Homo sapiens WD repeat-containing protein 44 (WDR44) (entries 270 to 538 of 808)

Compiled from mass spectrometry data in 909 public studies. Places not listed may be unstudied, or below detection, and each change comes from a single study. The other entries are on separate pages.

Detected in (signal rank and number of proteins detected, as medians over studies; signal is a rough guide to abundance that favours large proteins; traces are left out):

  meningioma [rank 1400 of 2100 (1 study)]
  glioblastoma stem cells [rank 1800 of 3400 (1 study)]
  HBEC3-KT cells [rank 2100 of 4600 (1 study)]
  brainstem [rank 2000 of 4000 (1 study)]
  MEL202 R625G-DEG cells [rank 2800 of 7900 (1 study)]
  CD8+ T cells [rank 1400 of 2100 (1 study)]
  iPS cells [rank 2000 of 4300 (3 studies, 1500 to 3400)]
  A549 cells (Homo sapiens with Influenza B virus) [rank 2300 of 5300 (1 study)]
  low-grade serous ovarian cancer cells [rank 1800 of 3400 (1 study)]
  gingival crevicular fluid (Homo sapiens with microbial community) [rank 1500 of 2500 (1 study)]
  A549 cells [rank 2500 of 6500 (21 studies, middle half 1800 to 3300)]
  HPNE cells [rank 2200 of 4900 (1 study)]
  PANC-1 and stellate cell co-culture [rank 1500 of 2200 (1 study)]
  myoblasts [rank 1800 of 3400 (1 study)]
  MEG-01 cells [rank 2700 of 7300 (2 studies, 2200 to 3100)]
  gingival fibroblasts (Homo sapiens with Human alphaherpesvirus 1) [rank 2300 of 5200 (1 study)]
  trophectoderm stem cells [rank 1700 of 3000 (1 study)]
  colon cancer cells [rank 2500 of 6100 (1 study)]
  CD8+ T cell clones [rank 1700 of 2800 (1 study)]
  ABC-1 cells [rank 1800 of 3300 (1 study)]
  organotypic epidermis [rank 2600 of 6700 (1 study)]
  skin fibroblasts [rank 2000 of 3900 (8 studies, middle half 1200 to 2600)]
  MNT-1 cells [rank 2400 of 5800 (2 studies, 1200 to 3600)]
  intermediate monocytes [rank 2000 of 4100 (1 study)]
  dermal fibroblasts [rank 2400 of 5700 (9 studies, middle half 1700 to 3100)]
  22Rv1 cells [rank 2400 of 5600 (6 studies, 1600 to 3700)]
  PC-3 cells [rank 2600 of 6600 (8 studies, middle half 2000 to 2800)]
  OKF6/TERT1 cells [rank 2000 of 4100 (1 study)]
  ovarian tumor [rank 2700 of 7300 (3 studies, 2700 to 3300)]
  HL-60 cells [rank 2200 of 4800 (2 studies, 2100 to 2300)]
  heart left ventricle [rank 2600 of 6800 (2 studies, 1900 to 3300)]
  NCI-H1975 cells [rank 2400 of 5500 (2 studies, 2000 to 2800)]
  pericytes [rank 2600 of 6500 (1 study)]
  dermal lymphatic endothelial cells [rank 2200 of 4600 (1 study)]
  iPSC-derived neurons [rank 2600 of 6800 (6 studies, 900 to 3500)]
  T47D cells [rank 2200 of 4800 (5 studies, 690 to 2600)]
  SGBS preadipocytes [rank 1600 of 2600 (1 study)]
  medulloblastoma [rank 2800 of 7700 (2 studies, 2400 to 3200)]
  blood [rank 1900 of 3400 (1 study)]
  myoblasts (Homo sapiens with Zika virus) [rank 1900 of 3300 (1 study)]
  MFM223 and MDA-MB-231 cells [rank 2700 of 6900 (1 study)]
  NCI-H660 cells [rank 3100 of 9500 (1 study)]
  lung [rank 2500 of 5800 (5 studies, 1500 to 3200)]
  iPSC-derived macrophages [rank 2200 of 4500 (4 studies, 670 to 3000)]
  HT-1080 cells [rank 3000 of 8500 (2 studies, 2900 to 3100)]
  chronic lymphocytic leukemia cells [rank 2000 of 3800 (3 studies, 1900 to 2700)]
  fibroblastic foci [rank 1700 of 2700 (1 study)]
  KM12SM cells [rank 2700 of 6700 (1 study)]
  Ishikawa cells [rank 2700 of 6800 (1 study)]
  GP2d cells [rank 2600 of 6200 (1 study)]
  Jurkat cells [rank 2700 of 6700 (12 studies, middle half 2100 to 3500)]
  Purkinje cells [rank 1900 of 3400 (1 study)]
  hepatic progenitor cells [rank 1900 of 3400 (1 study)]
  KM12 cells [rank 2400 of 5500 (2 studies, 1900 to 3000)]
  dental pulp stem cells [rank 2200 of 4400 (1 study)]
  cardiac organoids [rank 2400 of 5200 (2 studies, 2300 to 2500)]
  UT-7 cells [rank 2500 of 5900 (1 study)]
  olfactory neuroepithelial cells [rank 1800 of 2900 (1 study)]
  HPAC cells [rank 2600 of 6100 (1 study)]
  thyroid gland [rank 2100 of 4000 (1 study)]
  telencephalic organoids [rank 2600 of 5900 (1 study)]
  blood outgrowth endothelial cells [rank 3100 of 8300 (1 study)]
  choroid plexus organoids [rank 2700 of 6300 (1 study)]
  TIG-3 cells [rank 2800 of 6700 (1 study)]
  KM12C cells [rank 2800 of 6800 (1 study)]
  OCI-AML2 cells [rank 2500 of 5200 (2 studies, 2000 to 3000)]
  left atrium [rank 2500 of 5300 (1 study)]
  lung tumor [rank 2800 of 6600 (3 studies, 2200 to 3500)]
  OCI-AML3 cells [rank 2400 of 5200 (2 studies, 2000 to 2900)]
  heart [rank 2000 of 3600 (2 studies, 1700 to 2400)]
  differentiated neurons [rank 1900 of 3200 (1 study)]
  cardiac endothelial cells [rank 3100 of 8400 (1 study)]
  craniopharyngioma [rank 2500 of 5300 (1 study)]
  intestinal organoid monolayers (Homo sapiens with microbial community) [rank 2700 of 6300 (1 study)]
  astrocytes (Homo sapiens with Severe acute respiratory syndrome coronavirus 2) [rank 2600 of 5600 (1 study)]
  sperm [rank 2400 of 5000 (3 studies, 1200 to 4400)]
  OE33 cells [rank 2100 of 3700 (1 study)]
  iPSC-derived midbrain dopaminergic neurons [rank 2800 of 6800 (2 studies, 2200 to 3400)]
  JHOC-5 cells [rank 2800 of 6900 (2 studies, 2600 to 3100)]
  HFF-1 cells [rank 2400 of 4700 (4 studies, 1900 to 2800)]
  Tig120 fibroblasts [rank 2000 of 3500 (1 study)]
  pericytes (Homo sapiens with Human immunodeficiency virus 1 with Severe acute respiratory syndrome coronavirus 2) [rank 2800 of 6500 (1 study)]
  pericytes (Homo sapiens with Severe acute respiratory syndrome coronavirus 2) [rank 2800 of 6500 (1 study)]
  BJ fibroblasts [rank 1700 of 2500 (1 study)]
  iPSC-derived cardiomyocyte differentiation culture [rank 2300 of 4400 (1 study)]
  right atrium [rank 2500 of 5200 (2 studies)]
  pluripotent stem cell-derived neurons [rank 2200 of 4100 (1 study)]
  Huh7 cells (Homo sapiens with Severe acute respiratory syndrome coronavirus 2) [rank 2300 of 4200 (1 study)]
  U-87 MG cells [rank 3100 of 7900 (2 studies, 1900 to 4300)]
  HFF-1 cells (Homo sapiens with Monkeypox virus) [rank 1900 of 3000 (1 study)]
  brain microvascular endothelial cells [rank 2500 of 4900 (5 studies, 2200 to 3200)]
  SW480 cells [rank 3000 of 6900 (7 studies, 1300 to 4800)]
  skin [rank 2600 of 5200 (3 studies, 930 to 2800)]
  astrocytes [rank 2700 of 5600 (1 study)]
  aortic endothelial cells [rank 2800 of 6100 (2 studies, 2300 to 3300)]
  HGEK-16 gingival keratinocytes (Homo sapiens with Aggregatibacter actinomycetemcomitans) [rank 2100 of 3300 (1 study)]
  leukemic stem/progenitor cells [rank 3200 of 7800 (1 study)]
  anterior lens capsule [rank 2600 of 5500 (1 study)]
  SK-N-BE(2) cells (Homo sapiens with Human alphaherpesvirus 3) [rank 2700 of 5600 (1 study)]
  kidney tubules [rank 2500 of 5000 (1 study)]
  liver spheroids [rank 2800 of 5900 (1 study)]
  occipital cortex [rank 2200 of 3800 (1 study)]
  H4 neuroglioma cells [rank 2100 of 3500 (1 study)]
  DKFZ-BT40 cells [rank 2700 of 5600 (1 study)]
  SaOS-2 cells [rank 3000 of 7000 (1 study)]
  breast [rank 2800 of 5900 (1 study)]
  2102Ep cells [rank 2000 of 3200 (1 study)]
  DKFZ-BT66 cells [rank 2700 of 5700 (1 study)]
  metastatic pancreatic ductal adenocarcinoma tumor [rank 3000 of 7000 (1 study)]
  articular chondrocytes [rank 3100 of 7200 (1 study)]
  femoral artery [rank 2200 of 3600 (1 study)]
  cartilage chondrocytes [rank 2000 of 3100 (1 study)]
  A431/CCKBR cells [rank 2200 of 3500 (1 study)]
  Calu-3 cells (Homo sapiens with Severe acute respiratory syndrome coronavirus 2) [rank 3100 of 7400 (4 studies, 1100 to 4600)]
  keratinocytes [rank 2300 of 4100 (4 studies, 2000 to 2600)]
  patient-derived tumoroids [rank 3000 of 6600 (1 study)]
  A375 cells [rank 2900 of 6200 (9 studies, middle half 2000 to 3700)]
  N/TERT keratinocytes [rank 2500 of 4700 (1 study)]
  monocyte-derived mature dendritic cells (Homo sapiens with Human alphaherpesvirus 2) [rank 2300 of 3900 (1 study)]
  hepatic stellate cells [rank 2900 of 6400 (1 study)]
  pancreatic stellate cells [rank 2400 of 4200 (1 study)]
  DLD-1 cells [rank 3200 of 7800 (4 studies, 2600 to 4500)]
  granulosa cells [rank 2600 of 5200 (2 studies, 2600 to 2700)]
  liver endothelial cells [rank 3400 of 8400 (1 study)]
  HGEK-16 gingival keratinocytes [rank 2100 of 3100 (1 study)]
  HGEK-16 gingival keratinocytes (Homo sapiens with Aggregatibacter aphrophilus with Aggregatibacter actinomycetemcomitans) [rank 2100 of 3300 (1 study)]
  kidney cortex [rank 2200 of 3600 (2 studies, 640 to 3800)]
  mobilized peripheral blood CD34+ cells [rank 3400 of 8300 (1 study)]
  U937 cells [rank 2700 of 5400 (6 studies, 1100 to 3300)]
  esophagus [rank 2900 of 5900 (2 studies, 2600 to 3200)]
  soleus muscle [rank 2500 of 4700 (2 studies, 2100 to 3000)]
  H226 cells [rank 2100 of 3100 (1 study)]
  lymphoma cell lines [rank 3600 of 9100 (1 study)]
  lung endothelial cells [rank 3400 of 8500 (1 study)]
  kidney endothelial cells [rank 3400 of 8500 (1 study)]
  Merkel cell carcinoma xenograft tumor (Homo sapiens with Mus musculus) [rank 3900 of 11000 (1 study)]
  Mono-Mac-6 cells [rank 2900 of 6000 (1 study)]
  WM239A cells [rank 3200 of 7200 (1 study)]
  MM.1S cells [rank 3000 of 6400 (6 studies, 990 to 3600)]
  MCF10A cells [rank 3200 of 7200 (5 studies, 2600 to 4400)]
  SK-N-BE(2) cells [rank 3000 of 6600 (2 studies, 2800 to 3300)]
  lentoid bodies [rank 3500 of 8700 (1 study)]
  AML cells [rank 2900 of 5800 (4 studies, 1800 to 4000)]
  QH cells [rank 2300 of 3500 (1 study)]
  astrocytes (Homo sapiens with Human immunodeficiency virus 1 with Severe acute respiratory syndrome coronavirus 2) [rank 2800 of 5600 (1 study)]
  myotubes [rank 2600 of 4800 (1 study)]
  high-grade glioma [rank 2600 of 4600 (1 study)]
  colon [rank 2600 of 4800 (3 studies, 1600 to 3600)]
  liver metastasis [rank 3200 of 7000 (1 study)]
  RS4;11 cells [rank 2900 of 5800 (1 study)]
  SUM159PT cells [rank 3000 of 6000 (4 studies, 2600 to 3200)]
  HK-2 cells (Homo sapiens with Severe acute respiratory syndrome coronavirus 2) [rank 2500 of 4300 (1 study)]
  ileum [rank 2300 of 3500 (1 study)]
  SNU-387 cells [rank 3000 of 6300 (2 studies, 2900 to 3200)]
  BxPC-3 cells [rank 2200 of 3400 (2 studies, 2200 to 2300)]
  U2OS cells [rank 3300 of 7400 (9 studies, middle half 2700 to 4800)]
  honeycomb cyst airway [rank 2300 of 3500 (1 study)]
  neural progenitor cells [rank 3300 of 7300 (3 studies, 2900 to 4100)]
  parietal cortex [rank 2400 of 3700 (1 study)]
  SKM-1 cells [rank 3000 of 6000 (1 study)]
  MOLT-4 cells [rank 3000 of 6100 (1 study)]
  breast tumor [rank 2700 of 4900 (3 studies, 2500 to 2800)]
  SEM cells [rank 3500 of 8100 (1 study)]
  HCT-15 cells [rank 3000 of 5900 (2 studies, 2800 to 3200)]
  colon mucosa [rank 2600 of 4600 (2 studies, 2400 to 2800)]
  A673 cells [rank 3000 of 5900 (2 studies, 2500 to 3500)]
  Caco-2 cells [rank 3200 of 6800 (3 studies, 750 to 5000)]
  AML blasts [rank 3000 of 5800 (2 studies, 2800 to 3200)]
  microglia [rank 3300 of 7200 (1 study)]
  proximal tubular epithelial cells [rank 3100 of 6400 (1 study)]
  Ramos cells [rank 3200 of 6600 (1 study)]
  temporal artery [rank 2600 of 4200 (1 study)]
  tonsil [rank 2800 of 5000 (1 study)]
  Huh1 cells [rank 3000 of 5900 (2 studies, 2100 to 4000)]
  thoracic aorta [rank 3300 of 6800 (1 study)]
  SD-1 cells [rank 3000 of 5700 (1 study)]
  intestinal epithelial cell monolayers [rank 3000 of 5500 (1 study)]
  HCC1937 cells [rank 2500 of 4100 (1 study)]
  enteroids [rank 3200 of 6300 (1 study)]
  OCI-AML5 cells [rank 3100 of 5900 (1 study)]
  colorectal tumor [rank 3600 of 8000 (2 studies, 2900 to 4300)]
  ME-1 cells [rank 3100 of 5800 (1 study)]
  colorectal cancer organoids [rank 3200 of 6300 (2 studies, 2100 to 4300)]
  liver [rank 2900 of 5200 (10 studies, middle half 2500 to 3300)]
  KURAMOCHI cells [rank 2900 of 5100 (1 study)]
  HepG2 cells [rank 3400 of 7000 (10 studies, middle half 2400 to 4900)]
  brain organoids (Homo sapiens with Oropouche virus) [rank 2900 of 5200 (1 study)]
  brain endothelial cells [rank 3700 of 8500 (1 study)]
  hepatocyte spheroids [rank 2500 of 3700 (1 study)]
  MD55A3 cells [rank 3600 of 7700 (1 study)]
  endothelial cells [rank 2700 of 4300 (1 study)]
  induced hepatocytes [rank 3100 of 5900 (1 study)]
  HUVEC [rank 3300 of 6500 (5 studies, 2000 to 3800)]
  transplanted colon organoids [rank 2800 of 4700 (1 study)]
  SIG-M5 cells [rank 3100 of 5800 (1 study)]
  limbal epithelial stem cells [rank 2600 of 4100 (1 study)]
  neuroblastoma cells [rank 2500 of 3800 (1 study)]
  CHME3 cells [rank 2500 of 3800 (1 study)]
  Huh7 xenograft tumor (Homo sapiens with Mus musculus) [rank 2700 of 4400 (1 study)]
  prostate cancer organoids [rank 3500 of 7100 (1 study)]
  SK-N-SH cells (Homo sapiens with Severe acute respiratory syndrome coronavirus 2) [rank 2800 of 4600 (1 study)]
  LP-1 cells [rank 3700 of 8100 (1 study)]
  H441 cells [rank 3700 of 7700 (2 studies, 3300 to 4000)]
  HT-29 cells [rank 3800 of 8300 (4 studies, 1300 to 4400)]
  HUVEC-CS cells [rank 3200 of 5900 (1 study)]
  carotid atherosclerotic plaque [rank 2800 of 4400 (1 study)]
  ERα-CALUX cells [rank 2900 of 4700 (1 study)]
  PL-21 cells [rank 3200 of 5700 (1 study)]
  BT-474 cells [rank 3200 of 5800 (4 studies, 2000 to 4000)]
  skeletal muscle [rank 2900 of 4700 (3 studies, 2600 to 3200)]
  AGS cells [rank 3300 of 6400 (2 studies, 3100 to 3600)]
  Ewing sarcoma xenograft tumors (Homo sapiens with Mus musculus) [rank 3100 of 5600 (1 study)]
  adrenal gland [rank 3500 of 6900 (2 studies, 3300 to 3700)]
  melanoma [rank 3600 of 7400 (2 studies, 3400 to 3900)]
  SW1990 cells [rank 3500 of 7000 (1 study)]
  tumor pericytes [rank 3200 of 5600 (1 study)]
  colon organoids [rank 3100 of 5400 (2 studies, 1900 to 4300)]
  Kasumi-1 cells [rank 2800 of 4500 (3 studies, 1400 to 3300)]
  MOLM-13 cells [rank 3200 of 5800 (3 studies, 2000 to 4200)]
  mature monocyte-derived dendritic cells (Homo sapiens with human herpesvirus 2) [rank 2600 of 3800 (1 study)]
  NIH:OVCAR-3 cells [rank 3000 of 4900 (1 study)]
  OVCAR-3 cells [rank 3900 of 8700 (2 studies, 3200 to 4700)]
  MM6 cells [rank 3300 of 5900 (1 study)]
  BeWo b30 cells [rank 2700 of 4000 (1 study)]
  SH-SY5Y cells [rank 3700 of 7500 (11 studies, middle half 3300 to 4200)]
  293T cells [rank 3100 of 5400 (2 studies, 1700 to 4600)]
  Caco-2 cells (Homo sapiens with Severe acute respiratory syndrome coronavirus 2) [rank 3400 of 6300 (2 studies, 1800 to 5000)]
  primary hepatocytes [rank 3200 of 5400 (2 studies)]
  SK-OV-3 cells [rank 3000 of 4900 (2 studies, 2700 to 3300)]
  colon goblet cells [rank 3600 of 6800 (1 study)]
  SK-MEL-2 cells [rank 3600 of 6600 (1 study)]
  nasal epithelium ALI culture [rank 2900 of 4300 (1 study)]
  LGG275 astrocytoma cells [rank 3200 of 5300 (1 study)]
  pluripotent stem cells [rank 3300 of 5600 (1 study)]
  HMC3 cells [rank 4000 of 8100 (2 studies, 3400 to 4600)]
  THP-1 macrophages [rank 3300 of 5500 (4 studies, 1200 to 3700)]
  H9 embryonic stem cells [rank 3000 of 4600 (1 study)]
  nasal epithelium ALI culture (Homo sapiens with Severe acute respiratory syndrome coronavirus 2) [rank 2900 of 4300 (1 study)]
  JeKo-1 cells [rank 3300 of 5500 (1 study)]
  hepatocytes [rank 2900 of 4100 (3 studies, 2000 to 2900)]
  skull [rank 2900 of 4200 (2 studies, 2200 to 3600)]
  NCI-H2030 cells [rank 3400 of 5600 (2 studies)]
  KMS-34 cells [rank 3100 of 4700 (1 study)]
  skin organoid epidermis [rank 3800 of 7100 (1 study)]
  CD8+ CAR-T cells [rank 3600 of 6400 (1 study)]
  NB4 cells [rank 3500 of 6000 (1 study)]
  PLB-985 cells [rank 3500 of 5900 (1 study)]
  gastric cancer cell lines [rank 3900 of 7500 (1 study)]
  EOL-1 cells [rank 3500 of 5900 (1 study)]
  KG-1a cells [rank 3500 of 6000 (1 study)]
  A431 cells [rank 4100 of 7900 (1 study)]
  interventricular septum [rank 3400 of 5400 (1 study)]
  urinary bladder [rank 3100 of 4600 (1 study)]
  iPSC-derived myoblasts [rank 3500 of 5700 (1 study)]
  KYSE-270 cells [rank 4200 of 8300 (1 study)]
  OVSAHO cells [rank 3300 of 5000 (1 study)]
  IMR-90 cells [rank 4000 of 7500 (1 study)]
  ML-2 cells [rank 3600 of 5800 (1 study)]
  LNCaP cells [rank 3700 of 6300 (3 studies, 3000 to 4100)]
  DU145 cells [rank 3700 of 6200 (2 studies)]
  LS1034 cells [rank 4200 of 7900 (1 study)]
  H1299 cells [rank 4100 of 7500 (2 studies, 2900 to 5300)]
  jejunal enterocytes [rank 3700 of 6200 (1 study)]
  peripheral blood leukemia cells [rank 3600 of 5700 (2 studies, 3300 to 3900)]
  EGI-1 cells [rank 3600 of 5800 (1 study)]
  T2 cells [rank 3300 of 4700 (1 study)]
  iPSC-derived cardiomyocytes [rank 3800 of 6300 (4 studies, 2200 to 5200)]
  bladder cancer cell lines [rank 3300 of 4900 (1 study)]
  neural stem cells [rank 4400 of 8400 (2 studies, 3000 to 5800)]